Macaca fascicularis INA – Internexin neuronal intermediate filament protein alpha

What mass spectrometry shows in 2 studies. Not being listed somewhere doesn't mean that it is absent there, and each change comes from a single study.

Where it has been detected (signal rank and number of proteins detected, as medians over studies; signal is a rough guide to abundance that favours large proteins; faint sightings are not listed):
- cerebral cortex	#25 of 5300 (1 study)
- spinal cord	#33 of 5200 (1 study)

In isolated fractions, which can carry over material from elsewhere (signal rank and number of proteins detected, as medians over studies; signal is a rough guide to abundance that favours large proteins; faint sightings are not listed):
- cerebral cortex, synaptosomes	#76 of 7900 (1 study)